**APP1 – Aminopeptidase P1 in Arabidopsis thaliana**

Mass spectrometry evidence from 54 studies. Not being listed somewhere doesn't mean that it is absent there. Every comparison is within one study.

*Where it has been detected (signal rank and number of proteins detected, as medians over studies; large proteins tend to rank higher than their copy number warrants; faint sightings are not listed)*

cell suspension culture — no. 640 of 4800 (1 study)
leaf epidermis — no. 590 of 3700 (1 study)
leaf epidermis (Arabidopsis thaliana with Fusarium graminearum) — no. 650 of 3600 (1 study)
seed — no. 780 of 4600 (2 studies, 540 to 1000)
root — no. 1300 of 5700 (6 studies, 960 to 2000)
cultured cells — no. 1200 of 3500 (3 studies, 880 to 1500)
shoot — no. 1400 of 4400 (5 studies, 1100 to 1800)
seedling — no. 1400 of 4200 (18 studies, middle half 1100 to 1500)
leaf — no. 1200 of 2900 (10 studies, middle half 1000 to 1400)
rosette — no. 1500 of 4000 (2 studies, 1100 to 1900)
seedling (Arabidopsis thaliana with Actinacidiphila cocklensis) — no. 1300 of 2400 (1 study)
seedling (Arabidopsis thaliana with Actinacidiphila bryophytorum) — no. 1300 of 2400 (1 study)
whole plant — no. 1900 of 4600 (5 studies, 680 to 4900)
embryo — no. 1200 of 1900 (1 study)
mature pollen — no. 1900 of 3700 (1 study)
dry seed — no. 1700 of 2800 (1 study)

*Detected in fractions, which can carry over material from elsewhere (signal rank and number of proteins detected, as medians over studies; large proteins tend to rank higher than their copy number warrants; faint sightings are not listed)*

leaf apoplast, apoplastic fluid (Arabidopsis thaliana with Albugo laibachii) — no. 61 of 2000 (1 study)
hypocotyl, cytosol — no. 240 of 2900 (1 study)
cell suspension culture, soluble fraction — no. 760 of 6000 (1 study)
leaf apoplast, apoplastic fluid — no. 470 of 1800 (1 study)
leaf apoplast, apoplastic fluid (Arabidopsis thaliana with Albugo candida) — no. 530 of 2000 (1 study)
seed, polysomes — no. 1300 of 6400 (1 study)
seed, monosomes — no. 1600 of 6300 (1 study)

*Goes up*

rosette leaves of hydroponically grown Arabidopsis thaliana Col-0 plants | iron deficiency vs control | 2.3-fold (n=4)
rosette leaves of hydroponically grown Arabidopsis thaliana Col-0 plants | simultaneous copper and iron deficiency vs control | 2.9-fold (n=4)
seedlings of Arabidopsis thaliana Col-0 | gun1-101 clpc1 double mutant (20 days) vs wild type (11 days) | 2.1-fold (n=3)
seedlings of Arabidopsis thaliana Col-0 | 150 mM NaCl for 2 days vs untreated, in Col-0 | 1.9-fold (n=3)
seedlings of Arabidopsis thaliana bes1-D mutant | 150 mM NaCl for 2 days vs untreated, in bes1-D | 2.6-fold (n=3)
whole Arabidopsis thaliana plants | var1-1 mutant vs wild type, under cold stress at 12 °C | 1.6-fold (n=3)
Arabidopsis thaliana Col-0 plants | carbon starvation vs control with carbon | 1.7-fold (n=4)
Arabidopsis thaliana plants | carbon starvation vs control with carbon, in atg5 knockout | 1.8-fold (n=4)
Arabidopsis thaliana plants | nitrogen starvation vs control with nitrogen, in atg5 knockout | 1.9-fold (n=4)
Arabidopsis thaliana plants | carbon starvation vs control with carbon, in atg7 knockout | 1.7-fold (n=4); this study has 3 more such comparisons

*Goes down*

seeds of Arabidopsis thaliana Col-0 | 72 h vs 48 h after imbibition | 4-fold (n=3)